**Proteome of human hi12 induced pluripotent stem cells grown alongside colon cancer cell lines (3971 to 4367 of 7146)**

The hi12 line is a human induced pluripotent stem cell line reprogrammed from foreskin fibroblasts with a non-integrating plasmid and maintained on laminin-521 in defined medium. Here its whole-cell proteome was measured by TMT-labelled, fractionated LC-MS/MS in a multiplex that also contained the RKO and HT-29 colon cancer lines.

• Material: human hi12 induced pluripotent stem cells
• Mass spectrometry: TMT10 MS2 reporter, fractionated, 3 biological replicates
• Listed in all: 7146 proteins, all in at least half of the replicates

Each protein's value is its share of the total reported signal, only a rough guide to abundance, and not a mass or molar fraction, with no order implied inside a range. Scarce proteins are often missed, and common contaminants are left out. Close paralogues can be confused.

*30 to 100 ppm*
• AASDHPPT (L-aminoadipate-semialdehyde dehydrogenase-phosphopantetheinyl transferase) [Q9NRN7]
• ABCC4 (ATP-binding cassette sub-family C member 4) [O15439]
• ABI1 (Abl interactor 1) [Q8IZP0]
• ABI2 (Abl interactor 2) [Q9NYB9]
• ADI1 (Acireductone dioxygenase) [Q9BV57]
• ADPGK (ADP-dependent glucokinase) [Q9BRR6]
• AFAP1 (Actin filament-associated protein 1) [Q8N556]
• AGO1 (Protein argonaute-1) [Q9UL18]
• AK6 (Adenylate kinase isoenzyme 6) [Q9Y3D8]
• AKR1C3 (Aldo-keto reductase family 1 member C3) [P42330]
• AKT1S1 (Proline-rich AKT1 substrate 1) [Q96B36]
• AKT2 (RAC-beta serine/threonine-protein kinase) [P31751]
• ALDH3A1 (Aldehyde dehydrogenase, dimeric NADP-preferring) [P30838]
• ALG11 (GDP-Man:Man(3)GlcNAc(2)-PP-Dol alpha-1,2-mannosyltransferase) [Q2TAA5]
• ALG5 (Dolichyl-phosphate beta-glucosyltransferase) [Q9Y673]
• ANAPC5 (Anaphase-promoting complex subunit 5) [Q9UJX4]
• AP4S1 (AP-4 complex subunit sigma-1) [Q9Y587]
• APC (Adenomatous polyposis coli protein) [P25054]
• ARAP3 (Arf-GAP with Rho-GAP domain, ANK repeat and PH domain-containing protein 3) [Q8WWN8]
• ARFIP2 (Arfaptin-2) [P53365]
• ARHGEF11 (Rho guanine nucleotide exchange factor 11) [O15085]
• ARMC9 (LisH domain-containing protein ARMC9) [Q7Z3E5]
• ARMCX3 (Armadillo repeat-containing X-linked protein 3) [Q9UH62]
• ARPIN (Arpin) [Q7Z6K5]
• ARRB2 (Beta-arrestin-2) [P32121]
• ASAP1 (Arf-GAP with SH3 domain, ANK repeat and PH domain-containing protein 1) [Q9ULH1]
• ASB3 (Ankyrin repeat and SOCS box protein 3) [Q9Y575]
• ASPSCR1 (Tether containing UBX domain for GLUT4) [Q9BZE9]
• ATAD1 (Outer mitochondrial transmembrane helix translocase) [Q8NBU5]
• ATF1 (Cyclic AMP-dependent transcription factor ATF-1) [P18846]
• ATF7 (Cyclic AMP-dependent transcription factor ATF-7) [P17544]
• ATN1 (Atrophin-1) [P54259]
• ATP1B1 (Sodium/potassium-transporting ATPase subunit beta-1) [P05026]
• ATP2A3 (Sarcoplasmic/endoplasmic reticulum calcium ATPase 3) [Q93084]
• ATP2B4 (Plasma membrane calcium-transporting ATPase 4) [P23634]
• ATP6V1H (V-type proton ATPase subunit H) [Q9UI12]
• ATXN3 (Ataxin-3) [P54252]
• B4GAT1 (Beta-1,4-glucuronyltransferase 1) [O43505]
• BBX (HMG box transcription factor BBX) [Q8WY36]
• BCL10 (B-cell lymphoma/leukemia 10) [O95999]
• BECN1 (Beclin-1) [Q14457]
• BIN3 (Bridging integrator 3) [Q9NQY0]
• BIRC5 (Baculoviral IAP repeat-containing protein 5) [O15392]
• BLTP3A (Bridge-like lipid transfer protein family member 3A) [Q6BDS2]
• BPHL (Serine hydrolase BPHL) [Q86WA6]
• BRAT1 (Integrator complex assembly factor BRAT1) [Q6PJG6]
• BRD9 (Bromodomain-containing protein 9) [Q9H8M2]
• C17orf75 (Protein Njmu-R1) [Q9HAS0]
• C19orf25 (UPF0449 protein C19orf25) [Q9UFG5]
• C19orf47 (Uncharacterized protein C19orf47) [Q8N9M1]
• C2orf49 (Ashwin) [Q9BVC5]
• CACUL1 (CDK2-associated and cullin domain-containing protein 1) [Q86Y37]
• CALM3/CALM2/CALM1 (Calmodulin-3) [P0DP25]
• CAMKK1 (Calcium/calmodulin-dependent protein kinase kinase 1) [Q8N5S9]
• CAPN5 (Calpain-5) [O15484]
• CAPN7 (Calpain-7) [Q9Y6W3]
• CAPNS1 (Calpain small subunit 1) [P04632]
• CAPZA2 (F-actin-capping protein subunit alpha-2) [P47755]
• CARD11 (Caspase recruitment domain-containing protein 11) [Q9BXL7]
• CASC3 (Protein CASC3) [O15234]
• CBLB (E3 ubiquitin-protein ligase CBL-B) [Q13191]
• CCDC127 (Coiled-coil domain-containing protein 127) [Q96BQ5]
• CCDC43 (Coiled-coil domain-containing protein 43) [Q96MW1]
• CD55 (Complement decay-accelerating factor) [P08174]
• CD74 (HLA class II histocompatibility antigen gamma chain) [P04233]
• CDK2 (Cyclin-dependent kinase 2) [P24941]
• CDK5RAP1 (Mitochondrial tRNA methylthiotransferase CDK5RAP1) [Q96SZ6]
• CDK6 (Cyclin-dependent kinase 6) [Q00534]
• CGGBP1 (CGG triplet repeat-binding protein 1) [Q9UFW8]
• CHPF (Chondroitin sulfate synthase 2) [Q8IZ52]
• CHTF18 (Chromosome transmission fidelity protein 18 homolog) [Q8WVB6]
• CIZ1 (Cip1-interacting zinc finger protein) [Q9ULV3]
• CKAP2L (Cytoskeleton-associated protein 2-like) [Q8IYA6]
• CKS2 (Cyclin-dependent kinases regulatory subunit 2) [P33552]
• CNNM3 (Metal transporter CNNM3) [Q8NE01]
• COASY (Bifunctional coenzyme A synthase) [Q13057]
• COG5 (Conserved oligomeric Golgi complex subunit 5) [Q9UP83]
• COL1A1 (Collagen alpha-1(I) chain) [P02452]
• COL26A1 (Collagen alpha-1(XXVI) chain) [Q96A83]
• COL4A2 (Collagen alpha-2(IV) chain) [P08572]
• COPS5 (COP9 signalosome complex subunit 5) [Q92905]
• COPS6 (COP9 signalosome complex subunit 6) [Q7L5N1]
• COPZ1 (Coatomer subunit zeta-1) [P61923]
• COQ8A (Atypical kinase COQ8A, mitochondrial) [Q8NI60]
• CPSF4 (Cleavage and polyadenylation specificity factor subunit 4) [O95639]
• CSNK1D (Casein kinase I isoform delta) [P48730]
• CSNK1E (Casein kinase I isoform epsilon) [P49674]
• CTSA (Lysosomal protective protein) [P10619]
• CTSZ (Cathepsin Z) [Q9UBR2]
• CUSTOS (Protein CUSTOS) [Q96C57]
• CXXC1 (CXXC-type zinc finger protein 1) [Q9P0U4]
• CYB5A (Cytochrome b5) [P00167]
• CYB5R3 (NADH-cytochrome b5 reductase 3) [P00387]
• CYTH2 (Cytohesin-2) [Q99418]
• DAD1 (Dolichyl-diphosphooligosaccharide--protein glycosyltransferase subunit DAD1) [P61803]
• DCAF16 (DDB1- and CUL4-associated factor 16) [Q9NXF7]
• DCTN6 (Dynactin subunit 6) [O00399]
• DDX12P (Putative ATP-dependent DNA helicase DDX12) [Q92771]
• DDX28 (Probable ATP-dependent RNA helicase DDX28) [Q9NUL7]
• DDX49 (Probable ATP-dependent RNA helicase DDX49) [Q9Y6V7]
• DERA (Deoxyribose-phosphate aldolase) [Q9Y315]
• DGCR8 (Microprocessor complex subunit DGCR8) [Q8WYQ5]
• DHTKD1 (2-oxoadipate dehydrogenase complex component E1) [Q96HY7]
• DHX34 (Probable ATP-dependent RNA helicase DHX34) [Q14147]
• DLG3 (Disks large homolog 3) [Q92796]
• DNAJB5 (DnaJ homolog subfamily B member 5) [O75953]
• DOCK6 (Dedicator of cytokinesis protein 6) [Q96HP0]
• DPM1 (Dolichol-phosphate mannosyltransferase subunit 1) [O60762]
• DSN1 (Kinetochore-associated protein DSN1 homolog) [Q9H410]
• DTNA (Dystrobrevin alpha) [Q9Y4J8]
• EAF1 (ELL-associated factor 1) [Q96JC9]
• EIF2B1 (Translation initiation factor eIF2B subunit alpha) [Q14232]
• ELF2 (ETS-related transcription factor Elf-2) [Q15723]
• ELL (RNA polymerase II elongation factor ELL) [P55199]
• EML2 (Echinoderm microtubule-associated protein-like 2) [O95834]
• EML3 (Echinoderm microtubule-associated protein-like 3) [Q32P44]
• EPB41L3 (Band 4.1-like protein 3) [Q9Y2J2]
• EPB41L5 (Band 4.1-like protein 5) [Q9HCM4]
• ERLEC1 (Endoplasmic reticulum lectin 1) [Q96DZ1]
• ERLIN1 (Erlin-1) [O75477]
• ERMP1 (Endoplasmic reticulum metallopeptidase 1) [Q7Z2K6]
• ESS2 (Splicing factor ESS-2 homolog) [Q96DF8]
• EXOSC2 (Exosome complex component RRP4) [Q13868]
• FAM117B (Protein FAM117B) [Q6P1L5]
• FAM124A (Protein FAM124A) [Q86V42]
• FAM169A (Soluble lamin-associated protein of 75 kDa) [Q9Y6X4]
• FAM234A (Protein FAM234A) [Q9H0X4]
• FAM83G (Protein FAM83G) [A6ND36]
• FBXO28 (F-box only protein 28) [Q9NVF7]
• FIGNL1 (Fidgetin-like protein 1) [Q6PIW4]
• FKBP2 (Peptidyl-prolyl cis-trans isomerase FKBP2) [P26885]
• FLAD1 (FAD synthase) [Q8NFF5]
• FNBP1 (Formin-binding protein 1) [Q96RU3]
• FNDC3B (Fibronectin type III domain-containing protein 3B) [Q53EP0]
• FOCAD (Focadhesin) [Q5VW36]
• FRYL (Protein furry homolog-like) [O94915]
• GALE (UDP-glucose 4-epimerase) [Q14376]
• GALM (Galactose mutarotase) [Q96C23]
• GALT (Galactose-1-phosphate uridylyltransferase) [P07902]
• GCOM1 (DNA-directed RNA polymerase II subunit GRINL1A) [H8Y6P7]
• GEMIN2 (Gem-associated protein 2) [O14893]
• GET3 (ATPase GET3) [O43681]
• GFM2 (Ribosome-releasing factor 2, mitochondrial) [Q969S9]
• GGA1 (ADP-ribosylation factor-binding protein GGA1) [Q9UJY5]
• GGCX (Vitamin K-dependent gamma-carboxylase) [P38435]
• GGPS1 (Geranylgeranyl pyrophosphate synthase) [O95749]
• GHDC (GH3 domain-containing protein) [Q8N2G8]
• GM2A (Ganglioside GM2 activator) [P17900]
• GNA14 (Guanine nucleotide-binding protein subunit alpha-14) [O95837]
• GNAQ (Guanine nucleotide-binding protein G(q) subunit alpha) [P50148]
• GNB1L (Guanine nucleotide-binding protein subunit beta-like protein 1) [Q9BYB4]
• GNG12 (Guanine nucleotide-binding protein G(I)/G(S)/G(O) subunit gamma-12) [Q9UBI6]
• GNPAT (Dihydroxyacetone phosphate acyltransferase) [O15228]
• GNPDA1 (Glucosamine-6-phosphate deaminase 1) [P46926]
• GPC1 (Glypican-1) [P35052]
• GPC3 (Glypican-3) [P51654]
• GPHN (Gephyrin) [Q9NQX3]
• GPN1 (GPN-loop GTPase 1) [Q9HCN4]
• GTF3C2 (General transcription factor 3C polypeptide 2) [Q8WUA4]
• GTPBP10 (GTP-binding protein 10) [A4D1E9]
• HDAC4 (Histone deacetylase 4) [P56524]
• HDHD5 (Haloacid dehalogenase-like hydrolase domain-containing 5) [Q9BXW7]
• HEATR3 (HEAT repeat-containing protein 3) [Q7Z4Q2]
• HEXA (Beta-hexosaminidase subunit alpha) [P06865]
• HJURP (Holliday junction recognition protein) [Q8NCD3]
• HLCS (Biotin--protein ligase) [P50747]
• HNMT (Histamine N-methyltransferase) [P50135]
• HOMER3 (Homer protein homolog 3) [Q9NSC5]
• HSF1 (Heat shock factor protein 1) [Q00613]
• HYPK (Huntingtin-interacting protein K) [Q9NX55]
• ICAM1 (Intercellular adhesion molecule 1) [P05362]
• IGFBP2 (Insulin-like growth factor-binding protein 2) [P18065]
• IGSF1 (Immunoglobulin superfamily member 1) [Q8N6C5]
• IGSF3 (Immunoglobulin superfamily member 3) [O75054]
• IMP3 (U3 small nucleolar ribonucleoprotein protein IMP3) [Q9NV31]
• ING3 (Inhibitor of growth protein 3) [Q9NXR8]
• INTS6 (Integrator complex subunit 6) [Q9UL03]
• INTS7 (Integrator complex subunit 7) [Q9NVH2]
• IREB2 (Iron-responsive element-binding protein 2) [P48200]
• IRF3 (Interferon regulatory factor 3) [Q14653]
• ISOC1 (Isochorismatase domain-containing protein 1) [Q96CN7]
• ITGA7 (Integrin alpha-7) [Q13683]
• ITPKC (Inositol-trisphosphate 3-kinase C) [Q96DU7]
• JPT1 (Jupiter microtubule associated homolog 1) [Q9UK76]
• KCTD10 (BTB/POZ domain-containing adapter for CUL3-mediated RhoA degradation protein 3) [Q9H3F6]
• KCTD9 (BTB/POZ domain-containing protein KCTD9) [Q7L273]
• KDM5A (Lysine-specific demethylase 5A) [P29375]
• KDSR (3-ketodihydrosphingosine reductase) [Q06136]
• KIF16B (Kinesin-like protein KIF16B) [Q96L93]
• KLHDC4 (Kelch domain-containing protein 4) [Q8TBB5]
• KMT2B (Histone-lysine N-methyltransferase 2B) [Q9UMN6]
• KRIT1 (Krev interaction trapped protein 1) [O00522]
• KTI12 (Protein KTI12 homolog) [Q96EK9]
• L1CAM (Neural cell adhesion molecule L1) [P32004]
• LACTB2 (Endoribonuclease LACTB2) [Q53H82]
• LAMP1 (Lysosome-associated membrane glycoprotein 1) [P11279]
• LCLAT1 (Lysocardiolipin acyltransferase 1) [Q6UWP7]
• LDB1 (LIM domain-binding protein 1) [Q86U70]
• LIMK2 (LIM domain kinase 2) [P53671]
• LMF2 (Lipase maturation factor 2) [Q9BU23]
• LMO4 (LIM domain transcription factor LMO4) [P61968]
• LNPK (Endoplasmic reticulum junction formation protein lunapark) [Q9C0E8]
• LONP2 (Lon protease homolog 2, peroxisomal) [Q86WA8]
• LRP6 (Low-density lipoprotein receptor-related protein 6) [O75581]
• LRRC1 (Leucine-rich repeat-containing protein 1) [Q9BTT6]
• LYPLAL1 (Lysophospholipase-like protein 1) [Q5VWZ2]
• MAGED4 (Melanoma-associated antigen D4) [Q96JG8]
• MAGI3 (Membrane-associated guanylate kinase, WW and PDZ domain-containing protein 3) [Q5TCQ9]
• MAP3K20 (Mitogen-activated protein kinase kinase kinase 20) [Q9NYL2]
• MAP4K5 (Mitogen-activated protein kinase kinase kinase kinase 5) [Q9Y4K4]
• MAPKAPK2 (MAP kinase-activated protein kinase 2) [P49137]
• MARK2 (Serine/threonine-protein kinase MARK2) [Q7KZI7]
• MARS2 (Methionine--tRNA ligase, mitochondrial) [Q96GW9]
• MAX (Protein max) [P61244]
• MDK (Midkine) [P21741]
• MED15 (Mediator of RNA polymerase II transcription subunit 15) [Q96RN5]
• MET (Hepatocyte growth factor receptor) [P08581]
• METTL8 (tRNA N(3)-cytidine methyltransferase METTL8, mitochondrial) [Q9H825]
• MFGE8 (Lactadherin) [Q08431]
• MGME1 (Mitochondrial genome maintenance exonuclease 1) [Q9BQP7]
• MINK1 (Misshapen-like kinase 1) [Q8N4C8]
• MMS19 (MMS19 nucleotide excision repair protein homolog) [Q96T76]
• MON2 (Protein MON2 homolog) [Q7Z3U7]
• MRPL14 (Large ribosomal subunit protein uL14m) [Q6P1L8]
• MRPL41 (Large ribosomal subunit protein mL41) [Q8IXM3]
• MRPL48 (Large ribosomal subunit protein mL48) [Q96GC5]
• MRPL50 (Large ribosomal subunit protein mL50) [Q8N5N7]
• MRPL9 (Large ribosomal subunit protein bL9m) [Q9BYD2]
• MRPS34 (Small ribosomal subunit protein mS34) [P82930]
• MRRF (Ribosome-recycling factor, mitochondrial) [Q96E11]
• MTARC1 (Mitochondrial amidoxime-reducing component 1) [Q5VT66]
• MTERF4 (Transcription termination factor 4, mitochondrial) [Q7Z6M4]
• MTMR14 (Phosphatidylinositol-3,5-bisphosphate 3-phosphatase MTMR14) [Q8NCE2]
• MYCBP (c-Myc-binding protein) [Q99417]
• MYD88 (Myeloid differentiation primary response protein MyD88) [Q99836]
• MYO5B (Unconventional myosin-Vb) [Q9ULV0]
• NCKIPSD (NCK-interacting protein with SH3 domain) [Q9NZQ3]
• NDUFA8 (NADH dehydrogenase [ubiquinone] 1 alpha subcomplex subunit 8) [P51970]
• NDUFS4 (NADH dehydrogenase [ubiquinone] iron-sulfur protein 4, mitochondrial) [O43181]
• NEK1 (Serine/threonine-protein kinase Nek1) [Q96PY6]
• NIP7 (60S ribosome subunit biogenesis protein NIP7 homolog) [Q9Y221]
• NSD3 (Histone-lysine N-methyltransferase NSD3) [Q9BZ95]
• NSUN4 (5-cytosine rRNA methyltransferase NSUN4) [Q96CB9]
• NUDT1 (Oxidized purine nucleoside triphosphate hydrolase) [P36639]
• NUP58 (Nucleoporin p58/p45) [Q9BVL2]
• NUP62 (Nuclear pore glycoprotein p62) [P37198]
• OSBPL2 (Oxysterol-binding protein-related protein 2) [Q9H1P3]
• OXA1L (Mitochondrial inner membrane protein OXA1L) [Q15070]
• PAIP2 (Polyadenylate-binding protein-interacting protein 2) [Q9BPZ3]
• PARVA (Alpha-parvin) [Q9NVD7]
• PAXBP1 (PAX3- and PAX7-binding protein 1) [Q9Y5B6]
• PDCD2 (Programmed cell death protein 2) [Q16342]
• PDK3 ([Pyruvate dehydrogenase (acetyl-transferring)] kinase isozyme 3, mitochondrial) [Q15120]
• PET100 (Protein PET100 homolog, mitochondrial) [P0DJ07]
• PEX14 (Peroxisomal membrane protein PEX14) [O75381]
• PEX19 (Peroxisomal biogenesis factor 19) [P40855]
• PFKFB3 (6-phosphofructo-2-kinase/fructose-2,6-bisphosphatase 3) [Q16875]
• PHF10 (PHD finger protein 10) [Q8WUB8]
• PHF2 (Lysine-specific demethylase PHF2) [O75151]
• PHKB (Phosphorylase b kinase regulatory subunit beta) [Q93100]
• PHLPP1 (PH domain leucine-rich repeat-containing protein phosphatase 1) [O60346]
• PIH1D1 (PIH1 domain-containing protein 1) [Q9NWS0]
• PIK3CB (Phosphatidylinositol 4,5-bisphosphate 3-kinase catalytic subunit beta isoform) [P42338]
• PIK3R1 (Phosphatidylinositol 3-kinase regulatory subunit alpha) [P27986]
• PLEKHG4B (Pleckstrin homology domain-containing family G member 4B) [Q96PX9]
• PLEKHM2 (Pleckstrin homology domain-containing family M member 2) [Q8IWE5]
• PLGRKT (Plasminogen receptor (KT)) [Q9HBL7]
• PLXDC2 (Plexin domain-containing protein 2) [Q6UX71]
• PMAIP1 (Phorbol-12-myristate-13-acetate-induced protein 1) [Q13794]
• PNPLA6 (Patatin-like phospholipase domain-containing protein 6) [Q8IY17]
• POLE3 (DNA polymerase epsilon subunit 3) [Q9NRF9]
• POLR1C (DNA-directed RNA polymerases I and III subunit RPAC1) [O15160]
• POLR1D (DNA-directed RNA polymerases I and III subunit RPAC2) [P0DPB6]
• POLR2H (DNA-directed RNA polymerases I, II, and III subunit RPABC3) [P52434]
• POLR3C (DNA-directed RNA polymerase III subunit RPC3) [Q9BUI4]
• POLR3E (DNA-directed RNA polymerase III subunit RPC5) [Q9NVU0]
• POMK (Protein O-mannose kinase) [Q9H5K3]
• POMP (Proteasome maturation protein) [Q9Y244]
• POU2F1 (POU domain, class 2, transcription factor 1) [P14859]
• PPP1CC (Serine/threonine-protein phosphatase PP1-gamma catalytic subunit) [P36873]
• PPP1R9B (Neurabin-2) [Q96SB3]
• PPP6R2 (Serine/threonine-protein phosphatase 6 regulatory subunit 2) [O75170]
• PRCC (Proline-rich protein PRCC) [Q92733]
• PRCP (Lysosomal Pro-X carboxypeptidase) [P42785]
• PROSER2 (Proline and serine-rich protein 2) [Q86WR7]
• PRPF40B (Pre-mRNA-processing factor 40 homolog B) [Q6NWY9]
• PSMD10 (26S proteasome non-ATPase regulatory subunit 10) [O75832]
• PSRC1 (Proline and serine rich coiled-coil 1) [Q5T2Z1]
• PTBP3 (Polypyrimidine tract-binding protein 3) [O95758]
• PTDSS1 (Phosphatidylserine synthase 1) [P48651]
• PTPN9 (Tyrosine-protein phosphatase non-receptor type 9) [P43378]
• PUS7L (Pseudouridylate synthase PUS7L) [Q9H0K6]
• R3HDM1 (R3H domain-containing protein 1) [Q15032]
• RAB12 (Ras-related protein Rab-12) [Q6IQ22]
• RAB31 (Ras-related protein Rab-31) [Q13636]
• RAB3D (Ras-related protein Rab-3D) [O95716]
• RABL6 (Rab-like protein 6) [Q3YEC7]
• RAD51 (DNA repair protein RAD51 homolog 1) [Q06609]
• RAD51AP1 (RAD51-associated protein 1) [Q96B01]
• RAP1GAP2 (Rap1 GTPase-activating protein 2) [Q684P5]
• RAPGEF1 (Rap guanine nucleotide exchange factor 1) [Q13905]
• RASGRP2 (RAS guanyl-releasing protein 2) [Q7LDG7]
• RBM15B (Putative RNA-binding protein 15B) [Q8NDT2]
• RELA (Transcription factor p65) [Q04206]
• RIOX2 (Ribosomal oxygenase 2) [Q8IUF8]
• RLIM (E3 ubiquitin-protein ligase RLIM) [Q9NVW2]
• RMDN3 (Regulator of microtubule dynamics protein 3) [Q96TC7]
• RNF169 (E3 ubiquitin-protein ligase RNF169) [Q8NCN4]
• RNF34 (E3 ubiquitin-protein ligase RNF34) [Q969K3]
• RPL22L1 (Ribosomal protein eL22-like) [Q6P5R6]
• RPP25L (Ribonuclease P protein subunit p25-like protein) [Q8N5L8]
• RPUSD2 (Pseudouridylate synthase RPUSD2) [Q8IZ73]
• RRP36 (Ribosomal RNA processing protein 36 homolog) [Q96EU6]
• RRP7A/RRP7BP (Ribosomal RNA-processing protein 7 homolog A) [Q9Y3A4]
• RRP8 (Ribosomal RNA-processing protein 8) [O43159]
• RWDD4 (RWD domain-containing protein 4) [Q6NW29]
• SAPCD2 (Suppressor APC domain-containing protein 2) [Q86UD0]
• SBF1 (Myotubularin-related protein 5) [O95248]
• SCAMP1 (Secretory carrier-associated membrane protein 1) [O15126]
• SCO1 (Protein SCO1 homolog, mitochondrial) [O75880]
• SDC4 (Syndecan-4) [P31431]
• SEC24A (Protein transport protein Sec24A) [O95486]
• SELENOO (Protein adenylyltransferase SelO, mitochondrial) [Q9BVL4]
• SEPTIN6 (Septin-6) [Q14141]
• SEPTIN8 (Septin-8) [Q92599]
• SH3BGRL3 (SH3 domain-binding glutamic acid-rich-like protein 3) [Q9H299]
• SH3BP5L (SH3 domain-binding protein 5-like) [Q7L8J4]
• SHPK (Sedoheptulokinase) [Q9UHJ6]
• SIRT5 (NAD-dependent protein deacylase sirtuin-5, mitochondrial) [Q9NXA8]
• SIVA1 (Apoptosis regulatory protein Siva) [O15304]
• SLC25A19 (Mitochondrial thiamine pyrophosphate carrier) [Q9HC21]
• SLC25A29 (Mitochondrial basic amino acids transporter) [Q8N8R3]
• SLC27A4 (Long-chain fatty acid transport protein 4) [Q6P1M0]
• SLC7A1 (High affinity cationic amino acid transporter 1) [P30825]
• SNX27 (Sorting nexin-27) [Q96L92]
• SOWAHC (Ankyrin repeat domain-containing protein SOWAHC) [Q53LP3]
• SPATS2 (Spermatogenesis-associated serine-rich protein 2) [Q86XZ4]
• SPC24 (Kinetochore protein Spc24) [Q8NBT2]
• SRC (Proto-oncogene tyrosine-protein kinase Src) [P12931]
• SSH3 (Protein phosphatase Slingshot homolog 3) [Q8TE77]
• SSU72 (RNA polymerase II subunit A C-terminal domain phosphatase SSU72) [Q9NP77]
• STIM2 (Stromal interaction molecule 2) [Q9P246]
• STK3 (Serine/threonine-protein kinase 3) [Q13188]
• STX3 (Syntaxin-3) [Q13277]
• STX8 (Syntaxin-8) [Q9UNK0]
• TACO1 (Translational activator of cytochrome c oxidase 1) [Q9BSH4]
• TAF7 (Transcription initiation factor TFIID subunit 7) [Q15545]
• TAF9 (Transcription initiation factor TFIID subunit 9) [Q16594]
• TBL2 (Transducin beta-like protein 2) [Q9Y4P3]
• TDP1 (Tyrosyl-DNA phosphodiesterase 1) [Q9NUW8]
• TEX30 (Testis-expressed protein 30) [Q5JUR7]
• TFAP4 (Transcription factor AP-4) [Q01664]
• THOC3 (THO complex subunit 3) [Q96J01]
• TIMM23/TIMM23B (Mitochondrial import inner membrane translocase subunit Tim23) [O14925]
• TMEM131L (Transmembrane protein 131-like) [A2VDJ0]
• TMLHE (Trimethyllysine dioxygenase, mitochondrial) [Q9NVH6]
• TNPO2 (Transportin-2) [O14787]
• TOMM20 (Mitochondrial import receptor subunit TOM20 homolog) [Q15388]
• TOMM5 (Mitochondrial import receptor subunit TOM5 homolog) [Q8N4H5]
• TRIM13 (E3 ubiquitin-protein ligase TRIM13) [O60858]
• TRIM32 (E3 ubiquitin-protein ligase TRIM32) [Q13049]
• TRIM59 (Tripartite motif-containing protein 59) [Q8IWR1]
• TRIM6 (Tripartite motif-containing protein 6) [Q9C030]
• TRMT112 (Multifunctional methyltransferase subunit TRM112-like protein) [Q9UI30]
• TRMT61B (tRNA (adenine(58)-N(1))-methyltransferase, mitochondrial) [Q9BVS5]
• TRPC4AP (Short transient receptor potential channel 4-associated protein) [Q8TEL6]
• TSPAN6 (Tetraspanin-6) [O43657]
• TSR3 (18S rRNA aminocarboxypropyltransferase) [Q9UJK0]
• TTC38 (Tetratricopeptide repeat protein 38) [Q5R3I4]
• TTI1 (TELO2-interacting protein 1 homolog) [O43156]
• TWNK (Twinkle mtDNA helicase) [Q96RR1]
• UBA5 (Ubiquitin-like modifier-activating enzyme 5) [Q9GZZ9]
• UBE2L3/UBE2L5 (Ubiquitin-conjugating enzyme E2 L3) [P68036]
• UBE2V2 (Ubiquitin-conjugating enzyme E2 variant 2) [Q15819]
• UBL4A (Ubiquitin-like protein 4A) [P11441]
• UBQLN4 (Ubiquilin-4) [Q9NRR5]
• UCKL1 (Uridine-cytidine kinase-like 1) [Q9NWZ5]
• UQCRH (Cytochrome b-c1 complex subunit 6, mitochondrial) [P07919]
• URGCP (Up-regulator of cell proliferation) [Q8TCY9]
• UTP3 (Something about silencing protein 10) [Q9NQZ2]
• VAMP8 (Vesicle-associated membrane protein 8) [Q9BV40]
• VARS2 (Valine--tRNA ligase, mitochondrial) [Q5ST30]
• VMA12 (Vacuolar ATPase assembly protein VMA12) [Q8N511]
• VPS16 (Vacuolar protein sorting-associated protein 16 homolog) [Q9H269]
• VPS28 (Vacuolar protein sorting-associated protein 28 homolog) [Q9UK41]
• VPS53 (Vacuolar protein sorting-associated protein 53 homolog) [Q5VIR6]
• VPS72 (Vacuolar protein sorting-associated protein 72 homolog) [Q15906]
• WDFY1 (WD repeat and FYVE domain-containing protein 1) [Q8IWB7]
• ZBTB2 (Zinc finger and BTB domain-containing protein 2) [Q8N680]
• ZDHHC20 (Palmitoyltransferase ZDHHC20) [Q5W0Z9]
• ZFYVE19 (Abscission/NoCut checkpoint regulator) [Q96K21]
• ZNF185 (Zinc finger protein 185) [O15231]
• ZNF24 (Zinc finger protein 24) [P17028]
• ZNF33B/ZNF33A (Zinc finger protein 33B) [Q06732]
• ZNF592 (Zinc finger protein 592) [Q92610]
• ZNF655 (Zinc finger protein 655) [Q8N720]
• ZNHIT3 (Zinc finger HIT domain-containing protein 3) [Q15649]